== Coiled-coil domain-containing protein 93 (CCDC93), Homo sapiens (entries 1 to 201 of 604) ==

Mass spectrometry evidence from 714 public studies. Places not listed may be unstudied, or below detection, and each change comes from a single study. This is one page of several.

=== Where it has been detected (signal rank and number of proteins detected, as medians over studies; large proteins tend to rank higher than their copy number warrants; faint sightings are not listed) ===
MCF7 and T47D cells	#640 of 7400 (1 study)
synovial membrane	#650 of 7000 (1 study)
foreskin fibroblasts	#810 of 7200 (1 study)
perirhinal cortex	#710 of 4900 (1 study)
pleura	#830 of 5500 (1 study)
LM2 cells	#990 of 7400 (1 study)
osteoblasts	#980 of 7100 (1 study)
OCI-Ly1 cells	#1100 of 7900 (1 study)
mesangial cells	#1000 of 6800 (1 study)
retinal pigment epithelium	#1100 of 7100 (1 study)
MUTZ-3 cells	#900 of 4200 (1 study)
cervical squamous cell carcinoma cells	#1100 of 6300 (1 study)
iPSC-derived cardioids	#970 of 4600 (1 study)
prefrontal cortex	#1300 of 8500 (1 study)
GSC456 glioblastoma stem cells	#1200 of 7000 (1 study)
HFFF-TERT fibroblasts (Homo sapiens with Human betaherpesvirus 5)	#1200 of 7000 (2 studies, 1100 to 1300)
kidney tubular epithelial cells	#1400 of 9200 (1 study)
kidney cortex	#1200 of 6200 (1 study)
tumor	#1200 of 6200 (1 study)
skin-derived mast cells	#990 of 4100 (1 study)
iPSC-derived neuronal cells	#1400 of 7600 (1 study)
pancreatic neuroendocrine neoplasm	#1300 of 7000 (1 study)
LS180 cells	#1700 of 11000 (1 study)
KBM-7 cells	#1400 of 7500 (1 study)
K029A cells	#1400 of 6600 (1 study)
kidney tubules	#1200 of 5000 (1 study)
bone marrow mesenchymal stem cells	#1500 of 7100 (1 study)
fibroblasts (Homo sapiens with human cytomegalovirus)	#1500 of 6600 (1 study)
gingival fibroblasts (Homo sapiens with Human alphaherpesvirus 1)	#1300 of 5200 (1 study)
blood neutrophils	#1100 of 3500 (8 studies, middle half 900 to 1800)
valve interstitial cells	#1600 of 7600 (1 study)
fibroblasts (Homo sapiens with Murine respirovirus)	#1700 of 7300 (1 study)
LN-229 cells	#640 of 1100 (1 study)
cartilage chondrocytes	#1100 of 3100 (1 study)
kidney tubulointerstitium	#1700 of 6800 (1 study)
adipose tissue mast cells	#1100 of 3000 (1 study)
SK-MEL-2 cells	#1700 of 6600 (1 study)
HFFF-TERT fibroblasts	#1700 of 6900 (2 studies, 1300 to 2100)
giant cell tumor of bone cells	#1700 of 7000 (1 study)
colorectal cancer organoids	#1600 of 6200 (1 study)
1321N1 cells	#2200 of 11000 (1 study)
adrenal gland	#1700 of 6900 (2 studies, 1100 to 2400)
HFFF2 cells (Homo sapiens with Human betaherpesvirus 5)	#1700 of 6800 (1 study)
iPSC-derived neural cells	#1900 of 8300 (1 study)
HFFF-TERT fibroblasts (Homo sapiens with Vaccinia virus)	#1800 of 6900 (2 studies, 1400 to 2100)
osteosarcoma cells	#1800 of 7100 (1 study)
BT-549 cells	#1800 of 7000 (3 studies, 1500 to 1900)
skin mast cells	#1100 of 2900 (1 study)
TEX cells	#1800 of 6800 (1 study)
iPSC-derived microglia	#1500 of 4800 (4 studies, 1200 to 2400)
SKOV3-IP1 cells	#1700 of 6300 (1 study)
LNCaP AI cells	#1800 of 6700 (1 study)
microglia	#1900 of 7200 (1 study)
TIG-3 cells	#1800 of 6700 (1 study)
NB1 cells	#2000 of 8300 (2 studies, 1300 to 2700)
pericytes	#1800 of 6500 (1 study)
intermediate monocytes	#1400 of 4100 (1 study)
SK-MEL-28 cells	#2300 of 11000 (1 study)
lymphoma cell lines	#2200 of 9100 (1 study)
mesenchymal stem cells	#1900 of 6900 (2 studies, 1800 to 2000)
luminal progenitor cells	#1700 of 5800 (1 study)
iPSC-derived macrophages	#1500 of 4500 (4 studies, 1400 to 1700)
midbrain organoids	#1800 of 6300 (1 study)
CD34+ hematopoietic stem/progenitor cells	#1900 of 7000 (1 study)
A549 cells (Homo sapiens with Simian adenovirus Y25 with Severe acute respiratory syndrome coronavirus 2)	#1900 of 6400 (1 study)
DAOY cells	#1800 of 5900 (2 studies, 1500 to 2100)
lentoid bodies	#2200 of 8700 (1 study)
NCI-H929 cells	#2200 of 8500 (1 study)
VL-17A cells	#1800 of 6100 (1 study)
A549 cells (Homo sapiens with Influenza A virus)	#2200 of 8600 (3 studies, 900 to 2300)
AML blasts	#1800 of 5800 (2 studies, 1300 to 2300)
blood outgrowth endothelial cells	#2200 of 8300 (1 study)
lung	#1800 of 5800 (3 studies, 1500 to 2400)
exocrine pancreas parenchyma	#1800 of 5900 (1 study)
HFFF2 cells	#2000 of 6700 (1 study)
cancer cell lines	#2000 of 6900 (2 studies, 1600 to 2500)
kidney endothelial cells	#2200 of 8500 (1 study)
cardiac endothelial cells	#2200 of 8400 (1 study)
cultured breast cell line	#2000 of 6900 (1 study)
pericytes (Homo sapiens with Human immunodeficiency virus 1 with Severe acute respiratory syndrome coronavirus 2)	#2000 of 6500 (1 study)
dermal microvascular endothelial cells	#2000 of 6700 (2 studies, 1700 to 2400)
lung endothelial cells	#2300 of 8500 (1 study)
pericytes (Homo sapiens with Severe acute respiratory syndrome coronavirus 2)	#2000 of 6500 (1 study)
RC-K8 cells	#2200 of 7800 (1 study)
ARPE-19 cells	#2100 of 6600 (2 studies, 1500 to 2600)
Ishikawa cells	#2100 of 6800 (1 study)
right atrium	#1900 of 5200 (2 studies, 1300 to 2400)
anterior lens capsule	#1900 of 5500 (1 study)
Purkinje cells	#1500 of 3400 (1 study)
T24 cells	#2300 of 7700 (2 studies, 1500 to 3100)
liver endothelial cells	#2400 of 8400 (1 study)
bone marrow stromal stem cells	#1600 of 3700 (1 study)
MRC-5 cells	#2000 of 5900 (1 study)
neutrophils	#1400 of 3000 (5 studies, 520 to 2000)
Hs 578T cells	#2000 of 5600 (2 studies, 820 to 3100)
SaOS-2 cells	#1900 of 5400 (2 studies, 1800 to 2000)
brain endothelial cells	#2400 of 8500 (1 study)
bronchoalveolar lavage fluid	#1800 of 4600 (1 study)
leukemic stem/progenitor cells	#2300 of 7800 (1 study)
iPSC-derived retinal pigment epithelium	#2300 of 7600 (1 study)
A549-ACE2 cells	#2000 of 6000 (2 studies, 970 to 3100)
PANC-1 cells	#2300 of 7200 (4 studies, 1100 to 3300)
breast tumor	#2000 of 5800 (2 studies, 1600 to 2400)
MRC-5 cells (Homo sapiens with Simian adenovirus Y25 with Severe acute respiratory syndrome coronavirus 2)	#2100 of 5900 (1 study)
cultured adipocytes	#2100 of 6000 (1 study)
MV4-11 cells	#2200 of 6700 (5 studies, 2000 to 2800)
placenta barrier model	#2200 of 7000 (1 study)
hESC-derived organoids	#2300 of 7200 (1 study)
cancer-associated fibroblasts	#2200 of 6700 (2 studies, 1700 to 2800)
patient-derived tumoroids	#2200 of 6600 (1 study)
pancreatic tumor	#2500 of 8200 (2 studies, 2100 to 2800)
A549-ACE2 cells (Homo sapiens with Severe acute respiratory syndrome coronavirus 2)	#2100 of 6000 (2 studies, 900 to 3300)
renal proximal tubular epithelial cells	#2400 of 7500 (1 study)
articular chondrocytes	#2300 of 7200 (1 study)
macrophages	#1700 of 3900 (1 study)
monocyte-derived macrophages	#2100 of 5700 (6 studies, 1200 to 4400)
renal proximal tubular epithelial cells (Homo sapiens with BK polyomavirus)	#2400 of 7500 (1 study)
embryoid bodies	#2400 of 7200 (1 study)
MEL202 R625G-DEG cells	#2500 of 7900 (1 study)
HT-1080 cells	#2600 of 8500 (2 studies, 2400 to 2700)
peripheral blood mononuclear cells	#2200 of 6100 (4 studies, 1100 to 3100)
EA.hy926 cells	#2500 of 7900 (2 studies, 2200 to 2700)
monocytes	#1500 of 3000 (3 studies, 1400 to 1700)
SW1990 cells	#2300 of 7000 (1 study)
U-87 MG cells	#2400 of 7400 (3 studies, 450 to 3800)
Kasumi-1 cells	#2000 of 5000 (2 studies, 1000 to 2900)
synovial fibroblasts	#2200 of 6000 (1 study)
SK-N-SH cells (Homo sapiens with Severe acute respiratory syndrome coronavirus 2)	#1900 of 4600 (1 study)
WI-38 cells	#1400 of 2500 (1 study)
bronchial epithelial cells (Homo sapiens with Severe acute respiratory syndrome-related coronavirus)	#2100 of 5400 (1 study)
brain	#2000 of 5100 (3 studies, 1900 to 2400)
liver spheroids	#2200 of 5900 (1 study)
T47D cells	#2200 of 5900 (3 studies, 1900 to 3700)
bronchial epithelial cells (Homo sapiens with Severe acute respiratory syndrome coronavirus 2)	#2100 of 5400 (1 study)
monocytes (Homo sapiens with Zika virus)	#1500 of 2800 (1 study)
JJN-3 cells	#2600 of 8400 (1 study)
A673 cells	#2200 of 5900 (2 studies, 770 to 3600)
NALM-6 cells	#2600 of 8100 (1 study)
endothelial colony forming cells	#2600 of 8300 (1 study)
low-grade serous ovarian carcinoma cell lines	#2100 of 5500 (1 study)
heart left ventricle	#2400 of 6800 (2 studies, 1400 to 3300)
U1 cells (Homo sapiens with Human immunodeficiency virus 1)	#2300 of 6400 (1 study)
aortic endothelial cells	#2300 of 6100 (2 studies, 2200 to 2300)
breast	#2200 of 5900 (3 studies, 1600 to 3700)
peripheral blood AML blasts	#2200 of 5500 (1 study)
MOLM-13 cells	#2500 of 7600 (2 studies, 2500 to 2600)
urothelial cells	#2500 of 7500 (1 study)
HCCLM3 cells	#2200 of 5800 (1 study)
iPSC-derived dopaminergic neurons	#2800 of 8800 (1 study)
soleus muscle	#2200 of 5800 (1 study)
urothelial cells (Homo sapiens with BK polyomavirus)	#2600 of 7500 (1 study)
JHOC-5 cells	#2500 of 6900 (2 studies, 2300 to 2600)
glioblastoma cells	#2500 of 7200 (3 studies, 1300 to 2800)
KM12L4a cells	#2200 of 5600 (1 study)
heart	#2000 of 4200 (1 study)
HUVEC	#2400 of 6500 (5 studies, 2000 to 4200)
iPSC-derived astrocytes (Homo sapiens with JC polyomavirus)	#2600 of 7600 (1 study)
MDA-MB-468 cells	#2800 of 8800 (2 studies, 2400 to 3300)
A549-hACE2 cells	#2500 of 6700 (1 study)
MFM223 and MDA-MB-231 cells	#2500 of 6900 (1 study)
frontal cortex	#2300 of 5500 (2 studies, 2200 to 2300)
bronchial epithelial cells	#2200 of 5500 (1 study)
mobilized peripheral blood CD34+ cells	#2800 of 8300 (1 study)
left atrium	#2200 of 5300 (1 study)
A549-hACE2 cells (Homo sapiens with Severe acute respiratory syndrome coronavirus 2)	#2500 of 6700 (1 study)
esophagus	#2300 of 5800 (3 studies, 2300 to 2700)
Calu-3 cells (Homo sapiens with Severe acute respiratory syndrome coronavirus 2)	#2600 of 7400 (3 studies, 1500 to 3300)
gingival crevicular fluid (Homo sapiens with microbial community)	#1500 of 2500 (1 study)
LX-2 cells	#2600 of 7300 (2 studies, 2300 to 2900)
high-grade glioma	#2100 of 4600 (1 study)
A-498 cells	#2700 of 7400 (1 study)
LGG275 astrocytoma cells	#2300 of 5300 (1 study)
HFF-1 cells	#2300 of 5400 (3 studies, 1900 to 2400)
coronary artery endothelial cells	#2100 of 4800 (2 studies, 1400 to 2900)
A549 cells (Homo sapiens with Severe acute respiratory syndrome coronavirus 2)	#2400 of 6000 (2 studies, 2100 to 2700)
cerebral organoids	#2700 of 7500 (3 studies, 2100 to 3300)
SK-OV-3 cells	#2200 of 4800 (3 studies, 1800 to 2300)
peripheral blood leukemia cells	#2400 of 5600 (3 studies, 2200 to 2400)
SNU-387 cells	#2500 of 6300 (2 studies, 2400 to 2600)
differentiated neural progenitor cells	#2400 of 5900 (1 study)
MDA-MB-231 cells	#2500 of 6200 (17 studies, middle half 2100 to 2900)
ovarian carcinoma	#2100 of 4400 (1 study)
hTERT RPE-1 cells	#2700 of 7100 (3 studies, 1500 to 3000)
BT-20 cells	#2800 of 8100 (1 study)
kidney	#2100 of 4200 (4 studies, 1700 to 2200)
Caco-2 cells (Homo sapiens with Severe acute respiratory syndrome coronavirus 2)	#2300 of 5200 (3 studies, 2000 to 2500)
dermal fibroblasts	#2400 of 5700 (8 studies, middle half 1800 to 2600)
OCI-AML3 cells	#2500 of 6000 (1 study)
induced neurons	#2800 of 7600 (3 studies, 1900 to 3600)
RCC4 cells	#2500 of 6300 (1 study)
skin	#2200 of 5000 (4 studies, 1800 to 2900)
AC16 cells (Homo sapiens with Severe acute respiratory syndrome coronavirus 2)	#2100 of 4400 (1 study)
U2OS cells	#2600 of 6700 (11 studies, middle half 2100 to 3000)
AML cells	#2500 of 5800 (4 studies, 670 to 2900)
mature monocyte-derived dendritic cells	#2000 of 3800 (1 study)
white matter	#2300 of 5200 (2 studies, 1700 to 3000)
MM.1S cells	#2600 of 6400 (6 studies, 1900 to 4200)
SiHa cells (Homo sapiens with Human papillomavirus type 16)	#2000 of 3900 (1 study)
cardiac fibroblasts	#2000 of 3900 (1 study)
pancreatic islets	#2500 of 5800 (2 studies, 1600 to 3400)
1BR3-hTERT cells	#2800 of 7400 (1 study)